Hebp1 – Heme-binding protein 1 in Mus musculus

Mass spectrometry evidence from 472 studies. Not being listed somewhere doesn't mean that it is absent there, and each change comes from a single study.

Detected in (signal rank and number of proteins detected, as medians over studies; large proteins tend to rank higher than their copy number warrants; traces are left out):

  splenic red pulp macrophages  #280 of 6400 (1 study)
  gonadal white adipocytes  #320 of 7600 (1 study)
  liver-recruited macrophages  #280 of 4600 (1 study)
  gonadal adipose tissue  #490 of 6400 (1 study)
  alveolar macrophages  #400 of 4000 (1 study)
  primary hepatocytes  #480 of 4900 (2 studies, 180 to 790)
  epididymal white adipose tissue  #560 of 4800 (5 studies, 240 to 1000)
  spleen  #810 of 6600 (11 studies, middle half 610 to 1600)
  liver  #700 of 4500 (94 studies, middle half 510 to 1100)
  bone marrow  #890 of 6200 (3 studies, 840 to 1800)
  cortex  #760 of 4200 (3 studies, 650 to 1100)
  visceral adipose tissue  #940 of 6300 (2 studies, 870 to 1000)
  Neuro-2a cells  #860 of 5200 (4 studies, 790 to 1200)
  bEnd.3 cells  #910 of 5300 (2 studies, 710 to 1100)
  femur  #990 of 6200 (1 study)
  3T3-L1 adipocytes  #790 of 3000 (1 study)
  cerebral microvessels  #700 of 2300 (1 study)
  cortical thymic epithelial cells  #790 of 2900 (1 study)
  pelvis  #1100 of 6100 (1 study)
  subcutaneous white adipose tissue  #1200 of 6100 (3 studies, 640 to 1900)
  mixed forebrain culture  #890 of 3300 (1 study)
  kidney (Mus musculus with Mouse kidney parvovirus)  #720 of 2100 (1 study)
  pluripotent stem cells  #1400 of 7000 (1 study)
  mammary xenograft tumor (Homo sapiens with Mus musculus)  #1500 of 8100 (1 study)
  kidney tubules  #1300 of 6100 (2 studies, 1200 to 1400)
  brain  #1200 of 5200 (38 studies, middle half 1000 to 2500)
  kidney  #1100 of 4600 (27 studies, middle half 800 to 1900)
  cultured microglia  #1400 of 7000 (1 study)
  motor cortex  #780 of 2100 (1 study)
  small mesenteric artery  #580 of 1100 (1 study)
  ileum  #710 of 1600 (1 study)
  kidney cortex  #730 of 1700 (1 study)
  brainstem  #1300 of 5000 (2 studies, 1200 to 1500)
  forearm bone  #1500 of 6400 (1 study)
  pancreatic ductal adenocarcinoma xenograft (Homo sapiens with Mus musculus)  #1000 of 2800 (1 study)
  hippocampus  #1200 of 4200 (42 studies, middle half 770 to 1500)
  spinal cord macrophages  #1700 of 8400 (1 study)
  subcutaneous adipose tissue  #1500 of 6200 (2 studies, 1400 to 1700)
  neuroblastoma tumor  #1700 of 8200 (2 studies, 1500 to 2000)
  gonadal white adipose tissue  #630 of 1000 (1 study)
  ventral tegmental area  #800 of 1700 (1 study)
  cerebral cortex  #1500 of 5600 (12 studies, middle half 950 to 2300)
  calvarial osteoblasts  #1400 of 4800 (1 study)
  middle cerebral artery  #660 of 1100 (1 study)
  hepatocytes  #1700 of 6600 (3 studies, 110 to 2700)
  cancer-associated fibroblasts  #1500 of 5500 (1 study)
  hippocampal CA pyramidal cell layer  #1300 of 3800 (1 study)
  N9 microglia  #1700 of 6300 (1 study)
  dentate gyrus granule cell layer  #1300 of 3700 (1 study)
  BV-2 cells  #1600 of 6100 (4 studies, 990 to 2900)
  back skin  #1300 of 3600 (1 study)
  hippocampal graft (Homo sapiens with Mus musculus)  #1800 of 7600 (1 study)
  adipose tissue  #1700 of 6500 (1 study)
  blood plasma  #1100 of 2400 (1 study)
  brown adipose tissue  #1500 of 4700 (7 studies, 760 to 3000)
  prefrontal cortex  #1700 of 5600 (4 studies, 1200 to 2900)
  E0771 cells  #1700 of 6000 (1 study)
  lung  #1700 of 5400 (16 studies, middle half 1100 to 2800)
  striatum  #1700 of 5400 (8 studies, middle half 830 to 2700)
  microglia  #1800 of 6100 (8 studies, middle half 1500 to 3200)
  C2C12 myotubes  #1400 of 3600 (1 study)
  fetal liver HSPCs  #1300 of 3300 (1 study)
  muscle  #1400 of 3500 (1 study)
  C2C12 cells  #2000 of 7200 (1 study)
  bone marrow-derived dendritic cells  #1200 of 2600 (1 study)
  nucleus accumbens  #1400 of 3500 (2 studies, 1100 to 1700)
  aorta  #1600 of 4400 (3 studies, 1200 to 2800)
  glomerulus  #1700 of 5100 (4 studies, 1300 to 2600)
  renal proximal tubule cells  #1100 of 2000 (1 study)
  embryonic stem cells  #1800 of 5300 (19 studies, middle half 1400 to 2500)
  soleus muscle  #1600 of 4200 (5 studies, 410 to 2800)
  NIH-3T3 cells  #1800 of 4900 (7 studies, 920 to 3800)
  sublingual gland  #1600 of 3900 (1 study)
  diaphragm  #2000 of 6100 (1 study)
  heart infarct border zone  #1400 of 2900 (1 study)
  corpus callosum  #1800 of 5100 (2 studies, 1200 to 2500)
  lung neutrophils  #1600 of 3800 (1 study)
  bone marrow neutrophils  #1600 of 3400 (1 study)
  MH22a cells  #2100 of 6300 (1 study)
  Purkinje cells  #1400 of 2600 (1 study)
  thymus  #2400 of 7900 (2 studies, 1500 to 3200)
  calvaria  #1800 of 4600 (1 study)
  preosteoclasts  #2100 of 5600 (1 study)
  C2C12 myoblasts  #1200 of 1700 (1 study)
  cortical cultures  #1800 of 4200 (1 study)
  astrocytes  #2400 of 6800 (2 studies, 2100 to 2600)
  forebrain  #2000 of 4700 (2 studies, 480 to 3400)
  blastocyst  #1900 of 4300 (2 studies, 1400 to 2400)
  heart left ventricle  #1900 of 4200 (1 study)
  CGR8 cells  #2300 of 6000 (1 study)
  lineage-negative bone marrow cells  #1900 of 4000 (1 study)
  peritoneal macrophages  #2500 of 6800 (1 study)
  heart  #1900 of 4200 (23 studies, middle half 1600 to 2200)
  AML12 cells  #2300 of 5800 (2 studies, 2300 to 2400)
  cerebellum  #2300 of 5700 (6 studies, 1800 to 3200)
  submandibular gland  #1900 of 3900 (1 study)
  bone marrow-derived dendritic cells (Mus musculus with Murine coronavirus)  #1600 of 2600 (1 study)
  gastruloids  #2200 of 5000 (1 study)
  cultured hippocampal neurons  #2100 of 4400 (1 study)
  hypothalamus  #2500 of 6000 (5 studies, 680 to 3000)
  skeletal muscle  #1900 of 3400 (4 studies, 1600 to 3100)
  cortical astrocytes  #2600 of 6500 (1 study)
  frontal cortex  #2300 of 5400 (2 studies, 1300 to 3400)
  pancreatic islets  #2700 of 7000 (4 studies, 1700 to 4500)
  alveolar type 2 cells  #2000 of 3700 (1 study)
  tendon  #2000 of 3600 (1 study)
  thalamus  #3200 of 8800 (1 study)
  RAW264.7 cells  #2400 of 5100 (4 studies, 880 to 2600)
  forepaw  #2000 of 3500 (1 study)
  right atrium  #2500 of 5500 (1 study)
  bone marrow-derived macrophages  #2600 of 5600 (8 studies, middle half 1900 to 3500)
  small intestine  #2500 of 5200 (1 study)
  reprogrammed hepatocytes  #2100 of 3800 (1 study)
  Pfa1 cells  #2300 of 4100 (1 study)
  left atrium  #2700 of 5500 (1 study)
  rectus femoris muscle  #1900 of 2700 (1 study)
  cortical cultures (Mus musculus with Human alphaherpesvirus 1)  #2300 of 4100 (1 study)
  muscle-tendon junction  #2100 of 3400 (1 study)
  colon  #2100 of 3300 (2 studies, 2000 to 2200)
  right ventricle  #2700 of 5100 (1 study)
  stomach  #3300 of 7700 (3 studies, 2600 to 4100)
  ML-1 cells  #3200 of 7000 (1 study)
  jejunum  #3400 of 7600 (2 studies, 1700 to 5100)
  dentate gyrus  #2400 of 3800 (2 studies, 1600 to 3200)
  embryonic fibroblasts  #3200 of 6500 (13 studies, middle half 2800 to 4400)
  pancreas  #2700 of 4800 (2 studies, 1700 to 3800)
  Hoxb8-derived macrophages  #2600 of 4300 (1 study)
  spinal cord  #2400 of 3500 (3 studies, 1000 to 3100)
  cortical GFP-negative cells  #2500 of 3900 (2 studies, 2000 to 3100)
  lung fibroblasts  #3400 of 7100 (1 study)
  retina  #2800 of 4500 (3 studies, 2600 to 5100)
  olfactory bulb  #2900 of 4800 (2 studies, 1600 to 4100)
  bone marrow inflammatory monocytes  #3400 of 6700 (1 study)
  anterior presomitic mesoderm  #3700 of 7500 (1 study)
  left ventricle  #3000 of 5100 (2 studies, 2500 to 3500)
  posterior presomitic mesoderm  #3700 of 7400 (1 study)
  LM3 cells  #3300 of 5800 (1 study)
  thoracic aorta  #3800 of 7900 (1 study)
  lung tumor  #3000 of 5000 (2 studies, 2300 to 3800)
  nucleus pulposus  #2800 of 4300 (1 study)
  large intestine  #3700 of 7300 (1 study)
  neural retina  #3200 of 5300 (1 study)
  leukemia stem cells  #3400 of 6100 (2 studies, 1700 to 5100)
  NSC-34 cells  #3700 of 6300 (1 study)
  hippocampal neurons  #4000 of 7300 (2 studies, 3800 to 4200)
  sciatic nerve  #3900 of 7000 (3 studies, 2200 to 4700)
  colon (Mus musculus with Citrobacter rodentium)  #3300 of 4700 (1 study)
  macrophages  #3600 of 5500 (2 studies, 3500 to 3700)
  paw skin  #4100 of 6900 (2 studies, 4000 to 4100)
  testis  #3900 of 6200 (6 studies, 1800 to 5200)
  dorsal root ganglion  #4800 of 8800 (2 studies, 4600 to 5000)
  cardiac outflow tract  #4100 of 6200 (1 study)
  IMG microglial cells  #4700 of 8100 (1 study)
  embryo head  #4600 of 7400 (1 study)
  fibroblasts  #4800 of 7900 (1 study)
  somites  #4700 of 7500 (1 study)
  glomeruli  #5600 of 9700 (1 study)
  kidney glomerulus  #5300 of 8800 (1 study)
  podocytes  #5100 of 7400 (1 study)

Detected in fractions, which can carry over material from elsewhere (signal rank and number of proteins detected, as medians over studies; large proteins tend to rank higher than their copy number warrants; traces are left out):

  gonadal white adipocytes, culture medium  #140 of 6900 (1 study)
  brain, peptide fraction (molecular weight cut-off filtrate)  #110 of 630 (1 study)
  liver, mitochondria  #410 of 2100 (4 studies, 280 to 450)
  liver, cytoplasm  #820 of 6600 (1 study)
  kidney, mitochondria  #400 of 1600 (1 study)
  brain, synaptoneurosomes  #760 of 4300 (1 study)
  hippocampus, P2 membrane fraction  #630 of 2900 (1 study)
  Engelbreth-Holm-Swarm sarcoma, extracellular matrix  #490 of 1600 (1 study)
  brain, mitochondria  #760 of 3100 (1 study)
  small intestinal epithelial cells, membranes  #1300 of 6400 (1 study)
  liver, membranes  #1000 of 3500 (1 study)
  small intestinal epithelial cells, cytosol  #1200 of 4900 (1 study)
  MH-S cells, extracellular vesicles  #1200 of 4300 (1 study)
  hippocampus, cytosol  #1600 of 7800 (1 study)
  liver, post-nuclear supernatant  #1100 of 3800 (1 study)
  mesothelial cells, cytosol  #1200 of 4200 (1 study)
  liver, nuclear extract  #1500 of 6500 (1 study)
  cerebral cortex, synaptoneurosomes  #1900 of 8600 (1 study)
  hippocampus, synaptosomes  #1500 of 5000 (3 studies, 900 to 1900)
  kidney, nuclear extract  #2100 of 7200 (1 study)
  cerebral cortex, synaptosomes  #2300 of 8100 (1 study)
  cerebral cortex, cytosol  #2500 of 8200 (1 study)

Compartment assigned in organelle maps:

  cytoplasm  liver

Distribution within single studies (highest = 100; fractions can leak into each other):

  liver mitochondria 100, brown adipose tissue mitochondria 13, kidney mitochondria 10, heart mitochondria 3
  liver 100, brain 47, kidney 43
  kidney 100, lung 60, spleen 17
  hippocampus 100, cerebral cortex 58, cerebellum 35
  liver 100, kidney 61, brain 40
  liver 100, gonadal adipose tissue 66, subcutaneous white adipose tissue 48, brain 26, down to large intestine 5
  dorsal spinal cord 100, sciatic nerve 21, paw skin 21, dorsal root ganglion 18
  anterior presomitic mesoderm 100, posterior presomitic mesoderm 84, somites 43
  hippocampus 100, frontal cortex 70, striatum 62, septum 57, down to cerebellum 17

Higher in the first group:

  high-fat diet vs normal chow diet — aorta arch of adult male Ldlr-/- mice — 2.1-fold (n=5)
  Mmp2 knockout vs wild type — conditioned medium of primary astrocytes cultured from newborn mice — 3-fold (n=7)
  blastocyst vs full-grown oocyte — blastocysts from C57BL/6J female x PWK/PhJ male mice, cultured in vitro from 8-cell embryos vs full-grown oocytes of C57BL/6J female mice — quantified only in Blastocyst (n=2)
  FOXO inhibitor vs none, both with L-carnitine under mTOR inhibitor for 5 days — single pre-implantation mouse embryos — 1.7-fold (n=5)
  aged vs young — brain of mice — 3.2-fold (n=3)
  4 weeks vs 1 week of age — brain of C57BL/6J mice — 1.8-fold (n=9)
  high-fat diet vs normal chow diet — interscapular brown adipose tissue of mice — 1.5-fold (n=4)
  LAMP2A knockout vs wild type, both at room temperature — interscapular brown adipose tissue of mice — quantified only in KO room temp (n=4)
  D-alpha-hydroxybutyrate vs control — activated CD8+ T cells isolated from spleen and lymph nodes of mice — quantified only in DAHB (n=3)
  day 3 vs day 0 of reprogramming, CYLD-deficient — mouse embryonic fibroblasts and early iPSC colonies during reprogramming with Yamanaka factors — 1.9-fold (n=3)
  Clpp knockout vs control, both with non-targeting siRNA — immortalized mouse embryonic fibroblasts — quantified only in CLPP KO (n=3)
  Lsd1 knockout vs wild type — mouse CCE embryonic stem cells — 1.4-fold (n=4)
  Ctu1 knockout vs control, both with 50 nM rapamycin — mouse EPP2 pancreatic cancer cells with doxycycline-induced Cas9 — 1.8-fold (n=5)
  Elp3 knockout vs control, both with 50 nM rapamycin — mouse EPP2 pancreatic cancer cells with doxycycline-induced Cas9 — 1.8-fold (n=5)
  50 nM rapamycin (40 h) vs DMSO in Ctu1 knockout cells — mouse EPP2 pancreatic cancer cells with doxycycline-induced Cas9 — 1.5-fold (n=5)
  50 nM rapamycin (40 h) vs DMSO in Elp3 knockout cells — mouse EPP2 pancreatic cancer cells with doxycycline-induced Cas9 — 1.6-fold (n=5)
  Ssbp1 knockout vs control — ultrapure mitochondria isolated from hearts of 11-week-old mice — 2.3-fold (n=5)
  Ssbp1 knockout vs control — ultrapure mitochondria isolated from hearts of 17-week-old mice — 3.3-fold (n=5)
  Polrmt knockout vs control — Percoll-purified mitochondria from hearts of mice — quantified only in Polrmt KO (n=9)
  Tfam knockout vs control — Percoll-purified mitochondria from hearts of mice — quantified only in Tfam KO (n=2)
  Mterf4 knockout vs control — Percoll-purified mitochondria from hearts of mice — quantified only in Mterf4 KO (n=4)
  Lrpprc knockout vs control — Percoll-purified mitochondria from hearts of mice — quantified only in Lrpprc KO (n=3)
  3xTg-AD vs non-transgenic, both vehicle-treated, at circadian time CT14 — hippocampal tissue of adult mice — 2.5-fold (n=4)
  STAT1 knockout vs wild type — TBS-soluble protein extracts from hippocampus of 7-month-old female mice — 3.8-fold (n=5)
  differentiated enterocyte-like state (Wnt inhibition with IWP-2) vs crypt-like state (Wnt stimulation with CHIR99021) — mini-gut organoids grown from mouse Lgr5+ intestinal stem cells in Matrigel — 6.1-fold (n=3)
  differentiated (Wnt inhibition, IWP-2) vs crypt-like (Wnt stimulation, CHIR99021) — mini-gut organoids grown in Matrigel from mouse Lgr5+ intestinal stem cells — 5.6-fold (n=3)
  unilateral ureteral obstruction vs sham operation — kidney of adult mice — 3-fold (n=5)
  Slc6a6 (TauT) knockout vs wild type — Lin-negative leukemia stem cells sorted from spleens of leukemic mice — 3.8-fold (n=5)
  IMT vs vehicle, both on a chow diet — ultrapure mitochondria isolated from liver of adult male C57BL/6N mice on a chow diet — 1.9-fold (n=3)
  hepatocyte Tsc1 knockout with RagA GTP vs wild type — livers of adult female mice after 24 h fasting — 1.3-fold (n=4)
  bleomycin-induced fibrosis at day 28 vs healthy day 0 — lung tissue of mice — 1.6-fold (n=4)
  32 °C vs 37 °C, both in 350 mOsm/l medium — quiescent primary lung fibroblasts from mice, grown to confluence in culture — 1.3-fold (n=2)
  valinomycin with oleic acid vs valinomycin alone — mouse NIH-3T3 fibroblasts — quantified only in Valinomycin + oleic acid (n=3)
  beta-cell Vps41 knockout vs floxed control — pancreatic islets of female mice — 2.2-fold (n=3)
  round spermatids vs late diplotene spermatocytes — sorted male germ cells from mouse testis — 1.9-fold (n=3)
  imiquimod with vehicle gel vs vehicle gel only — back skin of adult mice — 1.6-fold (n=6)
  human aromatase overexpression (AROM+) vs wild type — testis of 11-month-old male mice — 2.5-fold (n=3)

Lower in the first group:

  St8sia4 knockout vs wild type — inflammatory monocytes isolated from bone marrow of mice — 3.3-fold (n=4)
  Emc3 knockout vs floxed control — brown adipose tissue of mice — 2.2-fold (n=3)
  Zbed6 knockout vs wild type — C2C12 mouse myoblast cells — 3-fold
  CYLD-deficient vs wild-type, day 3 of reprogramming — mouse embryonic fibroblasts and early iPSC colonies during reprogramming with Yamanaka factors — 1.7-fold (n=3)
  CYLD-deficient vs wild-type, day 4 of reprogramming — mouse embryonic fibroblasts and early iPSC colonies during reprogramming with Yamanaka factors — 1.7-fold (n=3)
  48 h of epiblast-like cell induction vs untreated — mouse embryonic stem cells (E14TG2a) differentiated towards epiblast-like cells — 2.2-fold (n=4)
  72 h of epiblast-like cell induction vs untreated — mouse embryonic stem cells (E14TG2a) differentiated towards epiblast-like cells — 4.5-fold (n=4)
  serum/LIF steady state vs 2iL ground state — mouse E14Tg2a embryonic stem cells — 6.5-fold (n=3)
  epiblast-like stem cells (72 h) vs 2iL ground state — mouse E14Tg2a embryonic stem cells — 2.8-fold (n=3)
  2iL to serum/LIF for 3 days vs 2iL — mouse E14Tg2a embryonic stem cells — 3-fold (n=3)
  2iL to serum/LIF for 7 days vs 2iL — mouse E14Tg2a embryonic stem cells — 3.5-fold (n=3)
  wild-type LSD1 rescue vs Lsd1 knockout — mouse CCE embryonic stem cells — 1.4-fold (n=4)
  epiblast-like cells (48 h differentiation) vs naive embryonic stem cells, both wild type — epiblast-like cells differentiated for 48 h from mouse J1 embryonic stem cells vs naive mouse J1 embryonic stem cells cultured in 2i/LIF — 2-fold (n=3)
  8 weeks high-fat diet vs 8 weeks regular chow — epididymal visceral white adipose tissue of mice — 2.1-fold (n=5)
  4 weeks high-fat diet then 4 weeks chow vs 8 weeks regular chow — epididymal visceral white adipose tissue of mice — 2.9-fold (n=5)
  72 h vs 0 h — mouse embryonic stem cell-derived gastruloids — 2.8-fold (n=3)
  96 h vs 0 h — mouse embryonic stem cell-derived gastruloids — 3.2-fold (n=3)
  120 h vs 0 h — mouse embryonic stem cell-derived gastruloids — 3.1-fold (n=3)
  medium from Atg7 knockout adipocytes vs medium from wild type adipocytes, both on high-fat diet — medium conditioned for 24 h by gonadal white adipose tissue adipocytes from high-fat-diet-fed mice — 2.4-fold (n=4)
  Nrf2 knockout vs wild type — hippocampus of mice — 2.2-fold (n=6)
  Kdm5b knockout pool vs wild type — immortalized adult-derived mouse microglial (IMG) cells — 1.7-fold (n=3)
  wild-type Citrobacter rodentium infection vs uninfected — intestinal epithelial cells isolated from the colon of mice — 2.8-fold (n=2)
  Coxiella burnetii infection vs uninfected — extracellular vesicles from J774 mouse macrophage cultures — 1.6-fold
  high-fat diet, L-NAME and chronic hypoxia vs standard chow diet — left ventricle of adult mice — 1.8-fold (n=5)
  DEN-induced tumor vs nontumor tissue of DEN-treated mice — mitochondria isolated from liver of adult C3H/HeJ mice — 1.6-fold (n=9)
  low arginine vs normal arginine medium, both with DMSO — mouse MBEC4 brain microvascular endothelial cells — 1.6-fold (n=3)
  Ndufs4 knockout vs non-targeting control — allograft tumors of mouse melanoma cells grown in C57BL/6 mice — 2.1-fold (n=4)
  valinomycin vs vehicle — mouse NIH-3T3 fibroblasts — quantified only in DMSO control (n=3)
  24 h 2D culture of primary hepatocytes vs whole liver — primary hepatocytes isolated from liver of adult male C57BL/6NTac mice and 2D-cultured vs liver of adult male C57BL/6NTac mice — 2.5-fold (n=8)
  high-fat diet, L-NAME and chronic hypoxia vs standard chow diet — right ventricle of adult mice — 1.5-fold (n=4)
  early diplotene vs late pachytene spermatocytes — sorted male germ cells from mouse testis — quantified only in Late pachytene (n=3)
  4 weeks vs 1 week of age — spleen of C57BL/6J mice — 2.4-fold (n=10)

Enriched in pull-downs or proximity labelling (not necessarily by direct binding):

  Anxa1-Cre APEX2 pull-down vs Cre-negative control, Lrrk2 G2019S vehicle — streptavidin pull-downs of APEX2-biotinylated proteins from the striatum of adult mice with Anxa1-Cre-targeted dopamine axons — 34-fold (n=3)
  Anxa1-Cre APEX2 pull-down vs Cre-negative control, Lrrk2 G2019S vehicle — streptavidin pull-downs of APEX2-biotinylated proteins from the substantia nigra pars compacta of adult mice with Anxa1-Cre-targeted dopamine neurons — 26-fold (n=3)

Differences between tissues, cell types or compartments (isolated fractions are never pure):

  isolated brain endothelial cells vs full brain tissue — Mus musculus — 18-fold lower (n=4)
  cerebellum vs frontal cortex — Mus musculus — 3.8-fold lower (n=8)
  cTECs vs mTECs — Mus musculus — 1.4-fold higher (n=3)
  dorsal spinal cord vs dorsal root ganglia — Mus musculus — 5.6-fold higher (n=6)
  heart vs brown adipose tissue — Mus musculus mitochondria — 3.7-fold lower (n=5)
  kidney vs liver — Mus musculus mitochondria — 9.3-fold lower (n=5)
  kidney vs brain — Mus musculus — 1.5-fold higher (n=2)
  kidney vs liver, ZT4 — Mus musculus nuclear extract — 1.5-fold lower (n=3)
  kidney vs liver, ZT10 — Mus musculus nuclear extract — 3.2-fold lower (n=3)
  liver vs heart — Mus musculus mitochondria — 29-fold higher (n=5)
  liver vs brain — Mus musculus — 2.1-fold higher (n=2)
  pericentric heterochromatin vs whole nuclei, liver — Mus musculus liver — quantified only in liver nuclei (n=3)
  liver vs brain — Mus musculus — 2.5-fold higher (n=2)
  lung vs kidney — Mus musculus — 1.9-fold lower (n=3)
  lung vs liver, ZT10 — Mus musculus nuclear extract — 7.5-fold lower (n=3)
  thymus vs spleen — Mus musculus — quantified only in spleen (n=3)

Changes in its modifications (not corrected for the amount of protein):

  S111 phosphorylation (Q9R257): chronic insulin vs untreated, both insulin-stimulated — mouse 3T3-L1 adipocytes differentiated in culture — 2-fold higher (n=4)
  S111 phosphorylation (Q9R257): long-acting glucagon analogue vs vehicle, chow diet — liver of mice — 2.3-fold lower (n=4)